## Leu-His

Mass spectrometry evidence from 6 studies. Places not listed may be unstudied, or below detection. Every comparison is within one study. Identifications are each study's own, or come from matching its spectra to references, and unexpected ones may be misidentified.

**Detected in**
A549 cells (Homo sapiens)  2 studies
liver (Homo sapiens)  1 study
jejunum lumen (Homo sapiens)  1 study
intestinal lumen (Homo sapiens)  1 study
stool (Homo sapiens)  1 study
A549 cells (Homo sapiens with Rickettsia parkeri)  1 study
cecal contents (Mus musculus)  1 study
cecal contents (Mus musculus with Eggerthella lenta)  1 study
large intestine contents (Mus musculus)  1 study
large intestine contents (Mus musculus with Eggerthella lenta)  1 study
small intestine contents (Mus musculus)  1 study
small intestine contents (Mus musculus with Eggerthella lenta)  1 study

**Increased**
doxycycline (endogenous NRF2 knockdown, full-length NRF2 rescue) vs no doxycycline, in human A549 lung cancer cells with doxycycline-inducible NRF2 shRNA and shRNA-resistant full-length NRF2: 1.9-fold (n=4)